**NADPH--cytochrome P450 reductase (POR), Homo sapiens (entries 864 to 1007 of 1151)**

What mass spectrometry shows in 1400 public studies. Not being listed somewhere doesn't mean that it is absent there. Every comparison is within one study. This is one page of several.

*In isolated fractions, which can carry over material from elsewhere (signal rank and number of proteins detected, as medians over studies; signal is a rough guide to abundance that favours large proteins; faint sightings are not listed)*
HAP1 cells, mitochondria — rank 410 of 2700 (1 study)
myoblasts, membranes — rank 440 of 3000 (1 study)
PNT2 cells, membranes — rank 450 of 3000 (1 study)
virions (Zaire ebolavirus with Homo sapiens) — rank 490 of 3300 (1 study)
liver, RIPA-soluble fraction — rank 420 of 2200 (1 study)
breast adipose tissue, extracellular vesicles — rank 440 of 2300 (1 study)
T47D cells, mitochondria — rank 430 of 2100 (1 study)
HEK293 cells, exported nanoparticle-condensate complexes — rank 480 of 2500 (1 study)
NLF cells, plasma membrane — rank 640 of 4300 (1 study)
N/TERT keratinocytes, cell surface — rank 530 of 2800 (1 study)
U2OS cells, mitochondrial membranes — rank 600 of 3600 (1 study)
HEK293T cells, mitochondria — rank 530 of 2800 (2 studies, 510 to 540)
K562 cells, mitochondria soluble fraction — rank 490 of 2200 (1 study)
cerebral cortex, microvessels — rank 830 of 6100 (1 study)
NGP cells, plasma membrane — rank 790 of 5500 (1 study)
fibroblasts, mitochondria — rank 530 of 2300 (1 study)
MDA-MB-231 cells, mitochondria — rank 500 of 2100 (1 study)
virions (Human betaherpesvirus 5 with Homo sapiens) — rank 590 of 2800 (1 study)
U2OS cells, mitochondria-enriched membranes — rank 700 of 3900 (1 study)
HEK293T cells, gel filtration complex fractions — rank 450 of 1500 (1 study)
spinal cord, synaptoneurosomes — rank 860 of 5500 (1 study)
angular gyrus, sarkosyl-insoluble fraction — rank 1000 of 7500 (1 study)
foreskin fibroblasts, cytoplasm — rank 890 of 5900 (1 study)
SH-SY5Y cells, mitochondria — rank 650 of 3000 (1 study)
SH-SY5Y cells, plasma membrane — rank 810 of 4600 (1 study)
ARPE-19 cells, late endosomes — rank 600 of 2400 (1 study)
cerebral cortex, synaptoneurosomes — rank 920 of 5400 (1 study)
umbilical vein endothelial cells, mitochondria — rank 680 of 2900 (1 study)
LS1034 cells, culture medium — rank 1000 of 5700 (1 study)
HEK293F cells, microsomes — rank 790 of 3500 (1 study)
HEK293T cells, lysosomes — rank 700 of 2700 (1 study)
NCCIT cells, membranes — rank 780 of 3400 (1 study)
C-33 A cells, cytoplasm — rank 640 of 2300 (1 study)
HEK293 cells, soluble fraction — rank 890 of 4300 (1 study)
SK-N-BE(2)-C cells, plasma membrane — rank 950 of 4900 (1 study)
K562 cells, lysosomes — rank 840 of 3700 (1 study)
engineered vascular tissue, soluble extract — rank 1300 of 8100 (1 study)
glomerulus, cellular fraction — rank 670 of 2300 (1 study)
bronchial epithelial cells, mucus — rank 890 of 4000 (1 study)
IMR-90 cells, soluble fraction — rank 1200 of 7100 (1 study)
K562 cells, lysosomal insoluble fraction — rank 890 of 3600 (1 study)
kidney organoids, extracellular matrix — rank 920 of 3500 (1 study)
vascular smooth muscle cells, extracellular vesicles — rank 1000 of 3900 (1 study)
neuroblastoma xenograft, plasma membrane — rank 1100 of 4300 (1 study)
angular gyrus, Sarkosyl-soluble fraction — rank 1100 of 4000 (1 study)
IMR-90 cells, insoluble fraction — rank 1500 of 7300 (1 study)
engineered vascular tissue, ECM-enriched extract (guanidine) — rank 1600 of 7800 (1 study)
LNCaP cells, extracellular vesicles — rank 1100 of 3800 (1 study)
nasal epithelial cells, mucus — rank 1200 of 4000 (1 study)
NBL-S cells, plasma membrane — rank 1300 of 4800 (1 study)
retina, lysis buffer extract — rank 1300 of 4400 (1 study)

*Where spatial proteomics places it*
endoplasmic reticulum — U2OS cells, Flp-In 293 cells, MRC-5 cells, fibroblasts, liver, HEK293 cells, SGBS adipocytes, THP-1 cells, iNeurons, CFBE41o- cells, A549 cells

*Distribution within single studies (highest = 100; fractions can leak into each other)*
SK-BR-3 cells 100, HCC1187 cells 87, HCC1569 cells 72, MCF7 cells 66, down to HCC1937 cells 48
hepatocytes 100, Kupffer cells 6, hepatic stellate cells 3, liver sinusoidal endothelial cells 2
A-498 cells 100, Caki-2 cells 97, ACHN cells 22, ECRF24 cells 5, down to Caki-1 cells 3
EBV B lymphoblastoid cells cell surface 100, RS4;11 cells cell surface 42, SEM cells cell surface 39, SUP-B15 cells cell surface 34, down to BV-173 cells cell surface 9
KG-1 cells 100, MOLM-13 cells 86, SKM-1 cells 83, NB4 cells 82, down to HEL92.1.7 cells 31
SK-MEL-3 cells 100, SH-4 cells 89, G-361 cells 71, RPMI-7951 cells 31, down to A375 cells 11
HPB-ALL cells 100, SEM cells 58, CCRF-SB cells 47, TANOUE cells 47, down to PF-382 cells 21
SU.86.86 cells 100, TT cells 80, KYSE-270 cells 53, COR-L24 cells 33
lung alveoli 100, fibroblastic foci 28, mature scar 24
Caco-2 cells membranes 100, SK-BR-3 cells membranes 99, PNT2 cells membranes 16
fractions of trophectoderm stem cells: nanovesicles 100, whole 42, extracellular vesicles 18
CAL-33 cells 100, HEK293T cells 73, SK-N-AS cells 66, Jurkat cells 30
adipocytes 100, white adipose tissue 69, stromal vascular fraction 32
HepG2 cells 100, SNU-387 cells 59, HuH-1 cells 56, PLC/PRF/5 cells 48, down to HLF cells 22
MCF7 cells 100, K562 cells 58, NCI-H1975 cells 57, A431 cells 49, down to SK-MEL-147 cells 16
AsPC-1 cells 100, PANC-1 cells 58, HPAC cells 29, MIA PaCa-2 cells 27, down to SW1990 cells 24
HepG2 cells 100, K562 cells 63, A549 cells 35, GAMG cells 29, down to Jurkat cells 9
NCI-H1975 cells culture medium 100, NCI-H1437 cells culture medium 67, NCI-H23 cells culture medium 29
GIN31 cells membranes 100, GIN8 cells membranes 66, GIN28 cells membranes 52, astrocytes membranes 44
IGROV1 cells 100, CaOV3 cells 95, OVSAHO cells 71, KURAMOCHI cells 52, down to JHOC-5 cells 16
gastric tumor tissue 100, gastric tumor stroma 44, gastric tumor tissue immune cells 32
NOMO-1 cells 100, K562 cells 51, MOLM-16 cells 35
BT-549 cells 100, MCF10A cells 48, MDA-MB-231 cells 33
terminal ileum 100, distal colon 45, proximal colon 45
fractions of HEK293T cells: REEP5-positive ER membrane vesicles 100, microsomes 14, whole 8
fractions of HEK293T cells: SEC61b-positive ER membrane vesicles 100, microsomes 18, whole 8
fractions of MDA-MB-231 cells: large extracellular vesicles 100, blebbisomes 100, motile vesicles 49, small extracellular vesicles 28

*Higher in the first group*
6 Gy irradiation (48 h) vs untreated, in PBRM1 knockout cells [human 1BR3-hTERT immortalized fibroblasts]: 1.6× (n=2)
ITM2B knockdown vs control [migrasomes purified from human 786-O renal carcinoma cells]: 1.6× (n=3)
adrenocortical tumour vs normal adrenal tissue [adrenal gland tissue from children]: 2.3× (n=32)
osteogenic induction for 14 days vs growth medium (day 0), mock control cells [human ASC/TERT1 adipose-derived mesenchymal stem cells carrying an empty vector]: 3.1× (n=3)
HIV-1 and SARS-CoV-2 co-infection vs mock [primary human brain astrocytes cultured from healthy cortical tissue]: 1.3× (n=3)
24 h after induction vs uninduced, both DMSO vehicle [chromatin fraction of human BLaER1 cells]: 1.7× (n=3)
adipogenic differentiation (14 days) vs undifferentiated [human bone marrow-derived mesenchymal stromal cells expanded in culture]: 2.3× (n=5)
BT-549 triple-negative breast cancer cells vs non-tumorigenic MCF-10A cells [human BT-549 breast cancer cells vs human MCF-10A breast epithelial cells]: 2× (n=9)
12 h after BCR stimulation vs before stimulation [primary chronic lymphocytic leukemia B cells from peripheral blood of patients, cultured ex vivo]: 1.5× (n=6)
24 h after BCR stimulation vs before stimulation [primary chronic lymphocytic leukemia B cells from peripheral blood of patients, cultured ex vivo]: 2.4× (n=6)
48 h after BCR stimulation vs before stimulation [primary chronic lymphocytic leukemia B cells from peripheral blood of patients, cultured ex vivo]: 2.4× (n=6)
96 h after BCR stimulation vs before stimulation [primary chronic lymphocytic leukemia B cells from peripheral blood of patients, cultured ex vivo]: 3× (n=6)
differentiated cells vs stem cells [differentiated epithelial cells of human colon organoids grown in vitro vs stem cells of human colon organoids grown in vitro]: 1.5× (n=3)
1% O2 vs 20% O2 for 7 days [primary human coronary artery endothelial cells cultured for 7 days]: 1.6× (n=5)
covalent PIN1 inhibitor CL41 vs DMSO [cultured human cells]: 1.3× (n=2)
Torin plus ATR inhibitor vs Torin alone [cultured human cells (FamC set)]: 1.8× (n=4)
Torin plus ATR inhibitor vs Torin alone [cultured human cells (FamB set)]: 1.6× (n=4)
STM METTL3 inhibitor vs DMSO [cultured human cells]: 1.4× (n=4)
conversion into adipocyte-like cells vs non-converted fibroblasts [normal human dermal fibroblasts cultured in vitro]: 1.8× (n=6)
30 days of differentiation vs undifferentiated stem cells [human neocortex-derived neuroepithelial stem cell cultures]: 1.5× (n=3)
90 days of differentiation vs undifferentiated stem cells [human neocortex-derived neuroepithelial stem cell cultures]: 1.6× (n=3)
rosiglitazone vs solvent control [adipocytes differentiated in culture from stromal vascular fraction cells of human subcutaneous adipose tissue]: 6.4× (n=7)
toxic epidermal necrolysis vs healthy skin [pan-cytokeratin-positive keratinocytes laser-microdissected from FFPE skin biopsies of people]: 2.6× (n=5)
neoplastic parenchyma vs histologically healthy acinar parenchyma [microdissected parenchymal regions of pancreas from pancreatic ductal adenocarcinoma patients]: 1.6× (n=9)
5 µM FRB56 vs untreated [patient-derived GNS166 glioma stem cells cultured as adherent neural stem cell cultures]: 1.5× (n=4)
hypoxia (1% O2, 1 week) vs normoxia (21% O2) [human HEK293 wild-type cells]: 1.6× (n=3)
MG132 vs DMSO in complete medium [human HEK293T cells]: 2× (n=4)
MG132 vs DMSO in cysteine-free medium [human HEK293T cells]: 1.9× (n=4)
14 days on 3D PDMS scaffolds vs day 0 [CD34-positive hematopoietic stem cells from mobilized peripheral blood of healthy donors, expanded in vitro]: 1.5× (n=4)
HCMV infection (72 h) vs mock, in wild-type cells [human HFF-1 foreskin fibroblasts]: 2.1× (n=4)
HCMV infection (48 h) vs mock, in ZAP knockout cells [human HFF-1 foreskin fibroblasts]: 1.5× (n=4)
HCMV infection (72 h) vs mock, in ZAP knockout cells [human HFF-1 foreskin fibroblasts]: 2.4× (n=4)
venetoclax-azacitidine resistant subline vs parental [human HL-60 acute myeloid leukemia cells]: 1.6× (n=4)
ATRA (10 µM, 72 h) vs no ATRA, wild type [human HL-60 cells]: quantified only in WT 72 h ATRA (n=2)
narciclasine (24 h) vs DMSO [human HMC3 microglial cells]: 1.5× (n=3)
Torin2 (24 h) vs DMSO [human HMC3 microglial cells]: 1.6× (n=3)
RSL3 vs vehicle (DMSO) [human HT-1080 fibrosarcoma cells]: 1.4× (n=3)
MERS-CoV infection (24 h) vs mock [human Huh7 hepatoma cells]: 1.4× (n=3)
poliovirus (4 h) vs mock [polysomes isolated from human Huh7 cells]: 3.5× (n=3)
day 7 vs day 0 of differentiation [human imBMEP-A immortalized bone marrow erythroid progenitor cells]: 3.4× (n=8)
Inflachromene (5 days) vs untreated [proliferative early-passage human IMR90 lung fibroblasts]: 1.6× (n=3)
ATG12 knockout vs wild type [day-12 induced neurons derived from human H9 embryonic stem cells]: 1.6× (n=3)
ATG12 knockout vs wild type [human H9 embryonic stem cell-derived induced neurons at day 20 of differentiation]: 1.4× (n=4)
lesional vs non-lesional skin of psoriasis patients [laser-microdissected inner epidermis (excluding stratum corneum) of human skin biopsies]: 1.8× (n=8)
lesional psoriasis skin vs healthy control skin [laser-microdissected inner epidermis (excluding stratum corneum) of human skin biopsies]: 1.6× (n=8)
TNFα and IL-1β stimulation (14 days) vs unstimulated [small extracellular vesicles from the supernatant of human iPSC-derived astrocytes]: 2× (n=5)
day 7 of neuronal differentiation vs undifferentiated iPSCs [human KOLF2.1J iPSCs differentiated into neurons in culture]: 1.5× (n=5)
day 4 of differentiation vs day 0 iPSCs [human Ff-I01 iPSCs differentiated into hepatocyte-like cells in 2D culture]: 2.4× (n=2)
day 7 of differentiation vs day 0 iPSCs [human Ff-I01 iPSCs differentiated into hepatocyte-like cells in 2D culture]: 2.9× (n=3)
day 9 of differentiation vs day 0 iPSCs [human Ff-I01 iPSCs differentiated into hepatocyte-like cells in 2D culture]: 2.1× (n=3)
day 11 of differentiation vs day 0 iPSCs [human Ff-I01 iPSCs differentiated into hepatocyte-like cells in 2D culture]: 2.1× (n=3); this study has 3 more such comparisons
basal-out suspension culture vs Matrigel culture, both in differentiation medium for 6 days [human jejunal enteroids derived from adult stem cells]: 1.6× (n=4)
apical-out suspension culture vs Matrigel culture, both in differentiation medium for 6 days [human jejunal enteroids derived from adult stem cells]: 2.5× (n=4)
differentiation day 1 (24 h) vs proliferating myoblasts (day -1) [immortalized human KM155C25 skeletal muscle satellite cells]: 1.4× (n=3)
differentiation day 2 (48 h) vs proliferating myoblasts (day -1) [immortalized human KM155C25 skeletal muscle satellite cells]: 1.6× (n=3)
differentiation day 3 (72 h) vs proliferating myoblasts (day -1) [immortalized human KM155C25 skeletal muscle satellite cells]: 1.9× (n=3)
differentiation day 4 (96 h) vs proliferating myoblasts (day -1) [immortalized human KM155C25 skeletal muscle satellite cells]: 2× (n=3)
hepatocellular carcinoma vs intrahepatic cholangiocarcinoma on normal liver [fresh-frozen tumour tissue from patients with liver or bile duct cancers]: 7.9× (n=6)
severe alcohol-related hepatitis vs alcohol-related cirrhosis [RIPA-insoluble protein fraction of human liver tissue]: 2.9× (n=11)
compound T (48 h) vs DMSO [human LNCaP cells]: 1.5× (n=3)
day 15 of differentiation vs day 0, wild type [human LUHMES cells differentiated towards neurons in culture]: 2× (n=3)
lung adenocarcinoma vs matched adjacent normal lung [surgically resected lung tissue from lung adenocarcinoma patients]: 2.4× (n=22)
M1 macrophages vs monocytes [monocyte-derived myeloid cells from healthy human blood donors vs monocytes from healthy human blood donors]: 2.7× (n=3)
M2 macrophages vs monocytes [monocyte-derived myeloid cells from healthy human blood donors vs monocytes from healthy human blood donors]: 2.3× (n=3)